Title: Plasmodium berghei PBANKA_0914300 (protein disulfide-isomerase, putative)

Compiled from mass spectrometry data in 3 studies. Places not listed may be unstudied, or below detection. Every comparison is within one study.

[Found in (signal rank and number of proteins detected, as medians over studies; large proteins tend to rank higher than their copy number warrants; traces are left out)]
- schizonts | no. 52 of 1800 (1 study)
- zygotes | no. 71 of 1200 (1 study)
- salivary gland (Anopheles gambiae with Plasmodium berghei) | no. 1900 of 3000 (1 study)

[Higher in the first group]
- Plasmodium berghei infection vs uninfected [salivary glands of adult female Anopheles gambiae mosquitoes]: quantified only in P. berghei infected (n=3)